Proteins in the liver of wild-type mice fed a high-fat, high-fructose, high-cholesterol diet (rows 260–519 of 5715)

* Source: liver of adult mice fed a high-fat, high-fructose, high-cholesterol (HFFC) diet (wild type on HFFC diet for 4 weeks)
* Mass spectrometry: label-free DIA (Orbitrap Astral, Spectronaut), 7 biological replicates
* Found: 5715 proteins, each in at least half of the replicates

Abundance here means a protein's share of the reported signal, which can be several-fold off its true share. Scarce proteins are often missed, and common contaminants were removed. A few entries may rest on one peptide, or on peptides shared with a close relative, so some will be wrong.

Proteasome subunit alpha type-1 (Psma1) [Q9R1P4]: 690 ppm; Histone H1.4 (H1-4) [P43274]: 690 ppm; Glucosidase 2 subunit beta (Prkcsh) [O08795]: 690 ppm; Kynurenine 3-monooxygenase (Kmo) [Q91WN4]: 690 ppm; Ester hydrolase C11orf54 homolog (Q91V76): 680 ppm; Trans-1,2-dihydrobenzene-1,2-diol dehydrogenase (Dhdh) [Q9DBB8]: 670 ppm; Small ribosomal subunit protein uS13 (Rps18) [P62270]: 670 ppm; Arylacetamide deacetylase (Aadac) [Q99PG0]: 660 ppm; Isocitrate dehydrogenase [NADP], mitochondrial (Idh2) [P54071]: 660 ppm; Large ribosomal subunit protein uL10 (Rplp0) [P14869]: 660 ppm; Propionyl-CoA carboxylase alpha chain, mitochondrial (Pcca) [Q91ZA3]: 660 ppm; Dolichyl-diphosphooligosaccharide--protein glycosyltransferase subunit 1 (Rpn1) [Q91YQ5]: 660 ppm; SEC14-like protein 2 (Sec14l2) [Q99J08]: 660 ppm; Large ribosomal subunit protein eL22 (Rpl22) [P67984]: 660 ppm; Serine hydroxymethyltransferase, cytosolic (Shmt1) [P50431]: 660 ppm; Cytochrome b-c1 complex subunit 2, mitochondrial (Uqcrc2) [Q9DB77]: 650 ppm; 5-hydroxyisourate hydrolase (Urah) [Q9CRB3]: 650 ppm; Peroxiredoxin-2 (Prdx2) [Q61171]: 650 ppm; Aldehyde dehydrogenase, cytosolic 1 (Aldh1a7) [O35945]: 650 ppm; Radixin (Rdx) [P26043]: 650 ppm; Dolichyl-diphosphooligosaccharide--protein glycosyltransferase 48 kDa subunit (Ddost) [O54734]: 650 ppm; Large ribosomal subunit protein eL29 (Rpl29) [P47915]: 640 ppm; Sulfotransferase 1 family member D1 (Sult1d1) [Q3UZZ6]: 640 ppm; Glycine N-acyltransferase-like protein Keg1 (Keg1) [Q9DCY0]: 640 ppm; ATP-binding cassette sub-family D member 3 (Abcd3) [P55096]: 640 ppm; Mitochondrial amidoxime reducing component 2 (Mtarc2) [Q922Q1]: 640 ppm; Aspartate dehydrogenase domain-containing protein (Aspdh) [Q9DCQ2]: 640 ppm; ATP-citrate synthase (Acly) [Q91V92]: 640 ppm; Alpha-aminoadipic semialdehyde dehydrogenase (Aldh7a1) [Q9DBF1]: 640 ppm.
KAT8 regulatory NSL complex subunit 1-like protein (Kansl1l) [Q5DTI6]: 640 ppm; Cytochrome b-c1 complex subunit 7 (Uqcrb) [Q9D855]: 640 ppm; Non-selective voltage-gated ion channel VDAC1 (Vdac1) [Q60932]: 630 ppm; Staphylococcal nuclease domain-containing protein 1 (Snd1) [Q78PY7]: 630 ppm; Small ribosomal subunit protein uS4 (Rps9) [Q6ZWN5]: 630 ppm; Small ribosomal subunit protein eS1 (Rps3a) [P97351]: 630 ppm; Endoribonuclease LACTB2 (Lactb2) [Q99KR3]: 630 ppm; Elongation factor 1-delta (Eef1d) [P57776]: 620 ppm; 26S proteasome non-ATPase regulatory subunit 4 (Psmd4) [O35226]: 620 ppm; Propionyl-CoA carboxylase beta chain, mitochondrial (Pccb) [Q99MN9]: 610 ppm; Transketolase (Tkt) [P40142]: 610 ppm; Carbonic anhydrase 2 (Ca2) [P00920]: 610 ppm; Phenazine biosynthesis-like domain-containing protein 1 (Pbld1) [Q9DCG6]: 600 ppm; Small ribosomal subunit protein uS17 (Rps11) [P62281]: 600 ppm; Calnexin (Canx) [P35564]: 600 ppm; Transaldolase (Taldo1) [Q93092]: 590 ppm; Lipoamide acyltransferase component of branched-chain alpha-keto acid dehydrogenase complex, mitochondrial (Dbt) [P53395]: 590 ppm; START domain-containing protein 10 (Stard10) [Q9JMD3]: 590 ppm; Cytochrome c oxidase subunit 6B1 (Cox6b1) [P56391]: 590 ppm; Annexin A6 (Anxa6) [P14824]: 590 ppm; Dihydrolipoyl dehydrogenase, mitochondrial (Dld) [O08749]: 590 ppm; Phenazine biosynthesis-like domain-containing protein 2 (Pbld2) [Q9CXN7]: 590 ppm; Nucleoside diphosphate kinase A (Nme1) [P15532]: 580 ppm; Glycine N-acyltransferase (Glyat) [Q91XE0]: 580 ppm; Stress-induced-phosphoprotein 1 (Stip1) [Q60864]: 570 ppm; Small ribosomal subunit protein uS12 (Rps23) [P62267]: 570 ppm; Acyl-protein thioesterase 1 (Lypla1) [P97823]: 570 ppm; Vimentin (Vim) [P20152]: 570 ppm; Small ribosomal subunit protein RACK1 (Rack1) [P68040]: 560 ppm.
Large ribosomal subunit protein eL14 (Rpl14) [Q9CR57]: 560 ppm; Enoyl-CoA hydratase, mitochondrial (Echs1) [Q8BH95]: 560 ppm; Pyrethroid hydrolase Ces2a (Ces2a) [Q8QZR3]: 560 ppm; Cytochrome P450 2D9 (Cyp2d9) [P11714]: 560 ppm; Small ribosomal subunit protein eS7 (Rps7) [P62082]: 560 ppm; Glutamine amidotransferase-like class 1 domain-containing protein 3, mitochondrial (Gatd3) [Q9D172]: 550 ppm; UDP-glucuronosyltransferase (Ugt2b36) [Q3UEP4]: 550 ppm; Small ribosomal subunit protein uS9 (Rps16) [P14131]: 550 ppm; 14-3-3 protein gamma (Ywhag) [P61982]: 540 ppm; Pyrethroid hydrolase Ces2e (Ces2e) [Q8BK48]: 540 ppm; NAD(P) transhydrogenase, mitochondrial (Nnt) [Q61941]: 540 ppm; Ubiquitin-conjugating enzyme E2 N (Ube2n) [P61089]: 540 ppm; Ethanolamine-phosphate cytidylyltransferase (Pcyt2) [Q922E4]: 540 ppm; Glutathione S-transferase theta-1 (Gstt1) [Q64471]: 540 ppm; Cytoplasmic aconitate hydratase (Aco1) [P28271]: 540 ppm; Sepiapterin reductase (Spr) [Q64105]: 540 ppm; N(G),N(G)-dimethylarginine dimethylaminohydrolase 1 (Ddah1) [Q9CWS0]: 530 ppm; Phosphatidylethanolamine-binding protein 1 (Pebp1) [P70296]: 520 ppm; Large ribosomal subunit protein uL30 (Rpl7) [P14148]: 520 ppm; Methylmalonyl-CoA mutase, mitochondrial (Mmut) [P16332]: 520 ppm; Glutamate--cysteine ligase catalytic subunit (Gclc) [P97494]: 520 ppm; NADP-dependent malic enzyme (Me1) [P06801]: 520 ppm; Non-selective voltage-gated ion channel VDAC2 (Vdac2) [Q60930]: 520 ppm; Histone-lysine N-methyltransferase 2D (Kmt2d) [Q6PDK2]: 520 ppm; Cytochrome c1, heme protein, mitochondrial (Cyc1) [Q9D0M3]: 520 ppm; Serine hydroxymethyltransferase, mitochondrial (Shmt2) [Q9CZN7]: 510 ppm; Protein-glutamine gamma-glutamyltransferase 2 (Tgm2) [P21981]: 510 ppm; Small ribosomal subunit protein eS4 (Rps4x) [P62702]: 510 ppm; Basigin (Bsg) [P18572]: 510 ppm.
Cytochrome P450 3A11 (Cyp3a11) [Q64459]: 510 ppm; Fibrinogen alpha chain (Fga) [E9PV24]: 510 ppm; Heterogeneous nuclear ribonucleoprotein U (Hnrnpu) [Q8VEK3]: 510 ppm; Flavin reductase (NADPH) (Blvrb) [Q923D2]: 500 ppm; T-complex protein 1 subunit theta (Cct8) [P42932]: 500 ppm; Dihydrolipoyllysine-residue succinyltransferase component of 2-oxoglutarate dehydrogenase complex, mitochondrial (Dlst) [Q9D2G2]: 500 ppm; Cytochrome P450 2A5 (Cyp2a5) [P20852]: 500 ppm; Carnitine O-palmitoyltransferase 2, mitochondrial (Cpt2) [P52825]: 500 ppm; Dehydrogenase/reductase SDR family member 4 (Dhrs4) [Q99LB2]: 500 ppm; Apoptosis-inducing factor 1, mitochondrial (Aifm1) [Q9Z0X1]: 500 ppm; Tricarboxylate transport protein, mitochondrial (Slc25a1) [Q8JZU2]: 500 ppm; Proteasome activator complex subunit 1 (Psme1) [P97371]: 500 ppm; Nucleolin (Ncl) [P09405]: 500 ppm; Fibrinogen gamma chain (Fgg) [Q8VCM7]: 490 ppm; Poly(rC)-binding protein 1 (Pcbp1) [P60335]: 490 ppm; Dehydrogenase/reductase SDR family member 1 (Dhrs1) [Q99L04]: 490 ppm; Sodium/potassium-transporting ATPase subunit alpha-1 (Atp1a1) [Q8VDN2]: 490 ppm; Serine hydrolase BPHL (Bphl) [Q8R164]: 490 ppm; Nicotinate-nucleotide pyrophosphorylase [carboxylating] (Qprt) [Q91X91]: 490 ppm; Long-chain-fatty-acid--CoA ligase 5 (Acsl5) [Q8JZR0]: 490 ppm; Mitochondrial carnitine/acylcarnitine carrier protein (Slc25a20) [Q9Z2Z6]: 490 ppm; Protein transport protein Sec61 subunit beta (Sec61b) [Q9CQS8]: 480 ppm; Solute carrier organic anion transporter family member 1B2 (Slco1b2) [Q9JJL3]: 480 ppm; Large ribosomal subunit protein uL1 (Rpl10a) [P53026]: 480 ppm; Large ribosomal subunit protein eL18 (Rpl18) [P35980]: 480 ppm; N-acetyltransferase family 8 member 2 (Nat8f2) [Q8CHQ9]: 480 ppm; Cytosolic non-specific dipeptidase (Cndp2) [Q9D1A2]: 480 ppm; Heat shock protein HSP 90-alpha (Hsp90aa1) [P07901]: 480 ppm; 3-mercaptopyruvate sulfurtransferase (Mpst) [Q99J99]: 480 ppm.
Cofilin-1 (Cfl1) [P18760]: 480 ppm; Large ribosomal subunit protein uL24 (Rpl26) [P61255]: 480 ppm; Eukaryotic translation initiation factor 5A-1 (Eif5a) [P63242]: 480 ppm; Hepatic sodium/bile acid cotransporter (Slc10a1) [O08705]: 480 ppm; Proliferation-associated protein 2G4 (Pa2g4) [P50580]: 480 ppm; Cytochrome c oxidase subunit 7C, mitochondrial (Cox7c) [P17665]: 480 ppm; Omega-amidase NIT2 (Nit2) [Q9JHW2]: 470 ppm; Glycine N-acyltransferase-like protein (Gm4952) [Q5FW57]: 470 ppm; ATP synthase F(0) complex subunit e, mitochondrial (Atp5me) [Q06185]: 470 ppm; Large ribosomal subunit protein eL15 (Rpl15) [Q9CZM2]: 470 ppm; Glycogen debranching enzyme (Agl) [F8VPN4]: 470 ppm; Phosphoenolpyruvate carboxykinase, cytosolic [GTP] (Pck1) [Q9Z2V4]: 470 ppm; Delta-aminolevulinic acid dehydratase (Alad) [P10518]: 470 ppm; Large ribosomal subunit protein uL18 (Rpl5) [P47962]: 460 ppm; Protein ERGIC-53 (Lman1) [Q9D0F3]: 460 ppm; Cytochrome P450 (Cyp2d22) [Q9JKY7]: 460 ppm; N-acyl-aromatic-L-amino acid amidohydrolase (carboxylate-forming) (Acy3) [Q91XE4]: 460 ppm; Major urinary protein 3 (Mup3) [P04939]: 460 ppm; ADP-ribosylation factor 4 (Arf4) [P61750]: 460 ppm; Large ribosomal subunit protein uL13 (Rpl13a) [P19253]: 460 ppm; Citrate synthase, mitochondrial (Cs) [Q9CZU6]: 460 ppm; Histone H2A.Z (H2az1/H2az2) [P0C0S6]: 460 ppm; Small ribosomal subunit protein eS10 (Rps10) [P63325]: 460 ppm; 3-hydroxyisobutyryl-CoA hydrolase, mitochondrial (Hibch) [Q8QZS1]: 450 ppm; Cathepsin D (Ctsd) [P18242]: 450 ppm; Ribosome-binding protein 1 (Rrbp1) [Q99PL5]: 450 ppm; Tetratricopeptide repeat protein 38 (Ttc38) [A3KMP2]: 450 ppm; NADPH--cytochrome P450 reductase (Por) [P37040]: 440 ppm; GrpE protein homolog 1, mitochondrial (Grpel1) [Q99LP6]: 440 ppm.
Serum paraoxonase/arylesterase 1 (Pon1) [P52430]: 440 ppm; Eukaryotic initiation factor 4A-I (Eif4a1) [P60843]: 440 ppm; Heterogeneous nuclear ribonucleoprotein A3 (Hnrnpa3) [Q8BG05]: 440 ppm; Large ribosomal subunit protein uL22 (Rpl17) [Q9CPR4]: 440 ppm; Lon protease homolog, mitochondrial (Lonp1) [Q8CGK3]: 440 ppm; Myosin-9 (Myh9) [Q8VDD5]: 440 ppm; 14-3-3 protein beta/alpha (Ywhab) [Q9CQV8]: 430 ppm; T-complex protein 1 subunit gamma (Cct3) [P80318]: 430 ppm; Large ribosomal subunit protein uL5 (Rpl11) [Q9CXW4]: 430 ppm; Acyl-coenzyme A synthetase ACSM5, mitochondrial (Acsm5) [Q8BGA8]: 430 ppm; 2-hydroxyacyl-CoA lyase 1 (Hacl1) [Q9QXE0]: 430 ppm; NADH dehydrogenase [ubiquinone] 1 alpha subcomplex subunit 10, mitochondrial (Ndufa10) [Q99LC3]: 430 ppm; Pyridoxine-5'-phosphate oxidase (Pnpo) [Q91XF0]: 430 ppm; Proteasome subunit alpha type-7 (Psma7) [Q9Z2U0]: 430 ppm; Murinoglobulin-1 (Mug1) [P28665]: 430 ppm; Aflatoxin B1 aldehyde reductase member 2 (Akr7a2) [Q8CG76]: 430 ppm; Hydroxyacylglutathione hydrolase, mitochondrial (Hagh) [Q99KB8]: 430 ppm; NADH dehydrogenase [ubiquinone] 1 beta subcomplex subunit 11, mitochondrial (Ndufb11) [O09111]: 420 ppm; UDP-glucuronosyltransferase 3A2 (Ugt3a2) [Q8JZZ0]: 420 ppm; Large ribosomal subunit protein eL28 (Rpl28) [P41105]: 420 ppm; Translocon-associated protein subunit alpha (Ssr1) [Q9CY50]: 420 ppm; Proline dehydrogenase 1, mitochondrial (Prodh) [Q9WU79]: 420 ppm; GDH/6PGL endoplasmic bifunctional protein (H6pd) [Q8CFX1]: 420 ppm; Ras GTPase-activating-like protein IQGAP2 (Iqgap2) [Q3UQ44]: 420 ppm; Large ribosomal subunit protein uL23 (Rpl23a) [P62751]: 420 ppm; Low molecular weight phosphotyrosine protein phosphatase (Acp1) [Q9D358]: 420 ppm; Choline dehydrogenase, mitochondrial (Chdh) [Q8BJ64]: 420 ppm; Dihydropyrimidine dehydrogenase [NADP(+)] (Dpyd) [Q8CHR6]: 410 ppm; Long-chain fatty acid transport protein 5 (Slc27a5) [Q4LDG0]: 410 ppm.
Peptidyl-prolyl cis-trans isomerase B (Ppib) [P24369]: 410 ppm; Peroxisomal acyl-coenzyme A oxidase 2 (Acox2) [Q9QXD1]: 410 ppm; Major vault protein (Mvp) [Q9EQK5]: 410 ppm; Alpha-actinin-4 (Actn4) [P57780]: 410 ppm; Vigilin (Hdlbp) [Q8VDJ3]: 410 ppm; Glutaredoxin-1 (Glrx) [Q9QUH0]: 410 ppm; von Willebrand factor A domain-containing protein 8 (Vwa8) [Q8CC88]: 410 ppm; Proteasome subunit beta type-6 (Psmb6) [Q60692]: 410 ppm; Protein disulfide-isomerase A5 (Pdia5) [Q921X9]: 410 ppm; Retinoic acid-induced protein 2 (Rai2) [Q9QVY8]: 410 ppm; Vesicular integral-membrane protein VIP36 (Lman2) [Q9DBH5]: 400 ppm; Large ribosomal subunit protein eL13 (Rpl13) [P47963]: 400 ppm; Ferritin heavy chain (Fth1) [P09528]: 400 ppm; Glycerol kinase (Gk) [Q64516]: 400 ppm; Isocitrate dehydrogenase [NAD] subunit alpha, mitochondrial (Idh3a) [Q9D6R2]: 400 ppm; Ras-related protein Rab-7a (Rab7a) [P51150]: 400 ppm; Mitochondrial import inner membrane translocase subunit Tim13 (Timm13) [P62075]: 400 ppm; Apolipoprotein C-I (Apoc1) [P34928]: 400 ppm; Alcohol dehydrogenase class-3 (Adh5) [P28474]: 400 ppm; Parkinson disease protein 7 homolog (Park7) [Q99LX0]: 390 ppm; Fatty acid-binding protein, intestinal (Fabp2) [P55050]: 390 ppm; Non-selective voltage-gated ion channel VDAC3 (Vdac3) [Q60931]: 390 ppm; Asialoglycoprotein receptor 1 (Asgr1) [P34927]: 390 ppm; Small COPII coat GTPase SAR1B (Sar1b) [Q9CQC9]: 390 ppm; Large ribosomal subunit protein uL2 (Rpl8) [P62918]: 390 ppm; Coatomer subunit alpha (Copa) [Q8CIE6]: 390 ppm; UDP-glucuronosyltransferase (Ugt2b34) [Q8K154]: 390 ppm; 6-phosphogluconate dehydrogenase, decarboxylating (Pgd) [Q9DCD0]: 390 ppm; Acyl-CoA-binding domain-containing protein 5 (Acbd5) [Q5XG73]: 390 ppm.
NADH dehydrogenase [ubiquinone] 1 beta subcomplex subunit 5, mitochondrial (Ndufb5) [Q9CQH3]: 390 ppm; 1,4-alpha-glucan-branching enzyme (Gbe1) [Q9D6Y9]: 390 ppm; Peroxisomal trans-2-enoyl-CoA reductase (Pecr) [Q99MZ7]: 380 ppm; Thiol S-methyltransferase TMT1B (Tmt1b) [Q9DD20]: 380 ppm; Large ribosomal subunit protein uL6 (Rpl9) [P51410]: 380 ppm; Rab GDP dissociation inhibitor beta (Gdi2) [Q61598]: 380 ppm; Glutathione S-transferase kappa 1 (Gstk1) [Q9DCM2]: 380 ppm; Liver carboxylesterase 1 (Ces1) [Q8VCC2]: 380 ppm; Delta(3,5)-Delta(2,4)-dienoyl-CoA isomerase, mitochondrial (Ech1) [O35459]: 380 ppm; Solute carrier family 2, facilitated glucose transporter member 2 (Slc2a2) [P14246]: 370 ppm; Dolichyl-diphosphooligosaccharide--protein glycosyltransferase subunit 2 (Rpn2) [Q9DBG6]: 370 ppm; L-gulonolactone oxidase (Gulo) [P58710]: 370 ppm; Hypoxia up-regulated protein 1 (Hyou1) [Q9JKR6]: 370 ppm; Pyruvate dehydrogenase E1 component subunit alpha, somatic form, mitochondrial (Pdha1) [P35486]: 370 ppm; NADH dehydrogenase [ubiquinone] 1 alpha subcomplex subunit 2 (Ndufa2) [Q9CQ75]: 370 ppm; MICOS complex subunit Mic60 (Immt) [Q8CAQ8]: 370 ppm; Gamma-butyrobetaine dioxygenase (Bbox1) [Q924Y0]: 370 ppm; Aspartate--tRNA ligase, cytoplasmic (Dars1) [Q922B2]: 370 ppm; GATA zinc finger domain-containing protein 1 (Gatad1) [Q920S3]: 370 ppm; NADH dehydrogenase [ubiquinone] iron-sulfur protein 4, mitochondrial (Ndufs4) [Q9CXZ1]: 370 ppm; 2-oxoisovalerate dehydrogenase subunit alpha, mitochondrial (Bckdha) [P50136]: 360 ppm; Spectrin beta chain (Sptbn2) [Q68FG2]: 360 ppm; Perilipin-2 (Plin2) [P43883]: 360 ppm; Vinculin (Vcl) [Q64727]: 360 ppm; 26S proteasome regulatory subunit 6A (Psmc3) [O88685]: 360 ppm; Copper transport protein ATOX1 (Atox1) [O08997]: 360 ppm; NADH dehydrogenase [ubiquinone] flavoprotein 3, mitochondrial (Ndufv3) [Q8BK30]: 360 ppm; Alpha-tocopherol transfer protein (Ttpa) [Q8BWP5]: 360 ppm; Eukaryotic translation initiation factor 4B (Eif4b) [Q8BGD9]: 360 ppm.
3-beta-hydroxysteroid-Delta(8),Delta(7)-isomerase (Ebp) [P70245]: 360 ppm; Alpha-1-antitrypsin 1-4 (Serpina1d) [Q00897]: 350 ppm; Histone deacetylase complex subunit SAP25 (Sap25) [Q1EHW4]: 350 ppm, found in 6 of 7; Glutathione S-transferase P 1 (Gstp1) [P19157]: 350 ppm; Actin-related protein 2/3 complex subunit 4 (Arpc4) [P59999]: 350 ppm; Acyl-CoA-binding protein (Dbi) [P31786]: 350 ppm; Complement C3 (C3) [P01027]: 350 ppm; CB1 cannabinoid receptor-interacting protein 1 (Cnrip1) [Q5M8N0]: 350 ppm; (3R)-3-hydroxyacyl-CoA dehydrogenase (Hsd17b8) [P50171]: 350 ppm; Rootletin (Crocc) [Q8CJ40]: 350 ppm; Small ribosomal subunit protein uS7 (Rps5) [P97461]: 350 ppm; Neutral alpha-glucosidase AB (Ganab) [Q8BHN3]: 350 ppm; Aldehyde dehydrogenase X, mitochondrial (Aldh1b1) [Q9CZS1]: 350 ppm; Ubiquitin-conjugating enzyme E2 L3 (Ube2l3) [P68037]: 340 ppm; Prelamin-A/C (Lmna) [P48678]: 340 ppm; Probable imidazolonepropionase (Amdhd1) [Q9DBA8]: 340 ppm; Glycine dehydrogenase (decarboxylating), mitochondrial (Gldc) [Q91W43]: 340 ppm; Ubiquinone biosynthesis protein COQ9, mitochondrial (Coq9) [Q8K1Z0]: 340 ppm; Aldo-keto reductase family 1 member D1 (Akr1d1) [Q8VCX1]: 340 ppm; Leucine-rich PPR motif-containing protein, mitochondrial (Lrpprc) [Q6PB66]: 340 ppm; Eukaryotic translation initiation factor 2 subunit 2 (Eif2s2) [Q99L45]: 340 ppm; Prothymosin alpha (Ptma) [P26350]: 340 ppm; Protein SET (Set) [Q9EQU5]: 340 ppm; Cytochrome P450 2C54 (Cyp2c54) [Q6XVG2]: 340 ppm; 11-beta-hydroxysteroid dehydrogenase 1 (Hsd11b1) [P50172]: 330 ppm; Alpha-methylacyl-CoA racemase (Amacr) [O09174]: 330 ppm; Small ribosomal subunit protein eS6 (Rps6) [P62754]: 330 ppm; Ribonuclease inhibitor (Rnh1) [Q91VI7]: 330 ppm.